## Plasma proteome of human patients after acute myocardial infarction, before apoA-I (CSL112) or placebo infusion

Blood plasma was collected from patients enrolled in a clinical trial shortly after an acute myocardial infarction, before they received an infusion of either placebo or CSL112. CSL112 is human apolipoprotein A-I purified from donor plasma and reconstituted with phospholipid. It is intended to boost the cholesterol-removing function of high-density lipoprotein (HDL). This sample captures the undepleted whole-plasma protein content at the pre-infusion baseline.

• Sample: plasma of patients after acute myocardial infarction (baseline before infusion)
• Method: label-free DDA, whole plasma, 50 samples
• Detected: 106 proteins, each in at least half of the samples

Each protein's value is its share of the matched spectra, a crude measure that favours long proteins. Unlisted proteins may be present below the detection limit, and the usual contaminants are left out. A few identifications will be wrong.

• Albumin (ALB): 26%
• Serotransferrin (TF): 5.9%
• Fibrinogen alpha chain (FGA): 4.1%
• Haptoglobin (HP): 3.7%
• Apolipoprotein A-I (APOA1): 3.5%
• Fibrinogen beta chain (FGB): 3.1%
• Alpha-2-macroglobulin (A2M): 2.9%
• Alpha-1-antitrypsin (SERPINA1/SERPINA2): 2.7%
• Immunoglobulin kappa constant (IGKC): 2.7%
• Complement C4-A (C4A): 2.6%
• Immunoglobulin heavy constant gamma 1 (IGHG1): 2.2%
• Fibrinogen gamma chain (FGG): 2%
• Immunoglobulin lambda constant 3 (IGLC3): 1.9%
• Immunoglobulin heavy constant alpha 1 (IGHA1): 1.7%
• Immunoglobulin heavy constant gamma 3 (IGHG3): 1.6%
• Apolipoprotein B-100 (APOB): 1.5%
• Hemopexin (HPX): 1.3%
• Vitamin D-binding protein (GC): 1.3%
• Apolipoprotein A-II (APOA2): 1.2%
• Ceruloplasmin (CP): 1.1%
• Immunoglobulin heavy constant mu (IGHM): 1%
• Immunoglobulin heavy constant gamma 2 (IGHG2): 0.98%
• Complement factor H (CFH/CFHR3): 0.98%
• Transthyretin (TTR): 0.97%
• Complement factor B (CFB): 0.9%
• Inter-alpha-trypsin inhibitor heavy chain H2 (ITIH2): 0.78%
• Alpha-2-HS-glycoprotein (AHSG): 0.78%
• Alpha-1B-glycoprotein (A1BG): 0.75%
• Inter-alpha-trypsin inhibitor heavy chain H4 (ITIH4): 0.75%
• Antithrombin-III (SERPINC1): 0.72%
• Kininogen-1 (KNG1): 0.71%
• Apolipoprotein A-IV (APOA4): 0.61%
• Vitronectin (VTN): 0.56%
• Plasminogen (PLG/PLGLB1/PLGLA): 0.55%
• Inter-alpha-trypsin inhibitor heavy chain H1 (ITIH1): 0.54%
• Alpha-1-acid glycoprotein 1 (ORM1): 0.54%
• Hemoglobin subunit beta (HBB): 0.53%
• Beta-2-glycoprotein 1 (APOH): 0.53%
• C4b-binding protein alpha chain (C4BPA): 0.5%
• Immunoglobulin heavy constant gamma 4 (IGHG4): 0.47%, found in 49 of 50
• Prothrombin (F2): 0.46%
• Alpha-1-acid glycoprotein 2 (ORM2): 0.44%
• Immunoglobulin lambda-like polypeptide 5 (IGLL5/IGLV2-8/IGLC1): 0.41%
• Hemoglobin subunit alpha (HBA1): 0.35%
• Histidine-rich glycoprotein (HRG): 0.33%
• Alpha-1-antichymotrypsin (SERPINA3): 0.31%
• Clusterin (CLU): 0.3%
• Apolipoprotein E (APOE): 0.28%
• Afamin (AFM): 0.26%
• Apolipoprotein C-III (APOC3): 0.26%
• Complement component C9 (C9): 0.25%
• Zinc-alpha-2-glycoprotein (AZGP1): 0.23%
• Protein AMBP (AMBP): 0.23%
• Plasma protease C1 inhibitor (SERPING1): 0.22%
• Leucine-rich alpha-2-glycoprotein (LRG1): 0.21%
• Retinol-binding protein 4 (RBP4): 0.18%
• Immunoglobulin kappa variable 3-20 (IGKV3-20): 0.17%
• Serum amyloid A-4 protein (SAA4): 0.16%
• Serum amyloid P-component (APCS): 0.15%
• Apolipoprotein C-II (APOC2): 0.14%
• Apolipoprotein C-I (APOC1): 0.12%
• Complement C5 (C5): 0.11%
• Immunoglobulin J chain (JCHAIN): 0.11%
• Serum amyloid A-1 protein (SAA1): 0.11%, found in 42 of 50
• Complement factor I (CFI): 0.095%
• Probable non-functional immunoglobulin kappa variable 3-7 (IGKV3-7/IGKV3D-7/IGKV3-15): 0.092%
• Immunoglobulin kappa variable 2-28 (IGKV2-28/IGKV2D-30/IGKV2-40/…): 0.092%
• Apolipoprotein D (APOD): 0.092%
• Apolipoprotein M (APOM): 0.086%
• Immunoglobulin kappa variable 3D-11 (IGKV3D-11/IGKV3-11): 0.083%
• Immunoglobulin heavy variable 3-72 (IGHV3-72): 0.079%
• Alpha-2-antiplasmin (SERPINF2): 0.078%
• Complement component C6 (C6): 0.077%
• Immunoglobulin kappa light chain (P0DOX7): 0.076%
• Immunoglobulin heavy variable 3-64 (IGHV3-64/IGHV3-38/IGHV3-66/…): 0.076%
• N-acetylmuramoyl-L-alanine amidase (PGLYRP2): 0.075%
• Fibronectin (FN1): 0.073%, found in 34 of 50
• Inter-alpha-trypsin inhibitor heavy chain H3 (ITIH3): 0.07%, found in 47 of 50
• Complement C1r subcomponent (C1R/C1RL): 0.07%
• Immunoglobulin heavy variable 7-4-1 (IGHV7-4-1): 0.07%
• Complement C1q subcomponent subunit B (C1QB): 0.069%
• Immunoglobulin heavy variable 3-74 (IGHV3-74): 0.066%, found in 47 of 50
• Pigment epithelium-derived factor (SERPINF1): 0.065%
• Haptoglobin-related protein (HPR): 0.064%
• Serum paraoxonase/arylesterase 1 (PON1): 0.064%, found in 45 of 50
• Complement C1s subcomponent (C1S): 0.06%, found in 49 of 50
• Immunoglobulin lambda variable 3-12 (IGLV3-12/IGLV3-9/IGLV3-21): 0.052%
• CD5 antigen-like (CD5L): 0.05%, found in 38 of 50
• Complement C4-B (C4B): 0.043%, found in 49 of 50
• Immunoglobulin heavy variable 3-21 (IGHV3-21/IGHV3-20/IGHV3-11/…): 0.034%, found in 46 of 50
• Plasma kallikrein (KLKB1): 0.032%, found in 49 of 50
• C4b-binding protein beta chain (C4BPB): 0.031%, found in 49 of 50
• Complement C2 (C2): 0.031%, found in 45 of 50
• Angiotensinogen (AGT): 0.03%, found in 48 of 50
• Immunoglobulin lambda variable 3-16 (IGLV3-16/IGLV3-25/IGLV3-27): 0.028%, found in 46 of 50
• Apolipoprotein(a) (LPA): 0.023%, found in 25 of 50
• Complement component C8 gamma chain (C8G): 0.02%, found in 40 of 50
• Apolipoprotein L1 (APOL1): 0.019%, found in 36 of 50
• Complement C1q subcomponent subunit C (C1QC): 0.018%, found in 34 of 50
• Immunoglobulin heavy variable 1-69D (IGHV1-69D/IGHV1-3/IGHV1-69/…): 0.018%, found in 39 of 50
• Immunoglobulin lambda variable 1-44 (IGLV1-44/IGLV1-47): 0.017%, found in 36 of 50
• Coagulation factor XII (F12): 0.015%, found in 32 of 50
• Complement component C7 (C7): 0.011%, found in 32 of 50
• Vitamin K-dependent protein S (PROS1): 0.01%, found in 34 of 50
• Lumican (LUM): 0.0093%, found in 31 of 50
• Immunoglobulin kappa variable 4-1 (IGKV4-1): 0.0076%, found in 31 of 50

The list is led by the classical high-abundance plasma proteins: albumin, transferrin, fibrinogen chains, haptoglobin, alpha-2-macroglobulin, immunoglobulins and complement factors. It also includes the major lipoprotein apolipoproteins A-I, A-II and B-100. Acute-phase reactants such as haptoglobin, alpha-1-acid glycoproteins and serum amyloid A-1 are detected, as expected after a heart attack, and hemoglobin chains point to some red-cell lysis during sampling. Values are each protein's share of the sample's spectra, not absolute concentrations.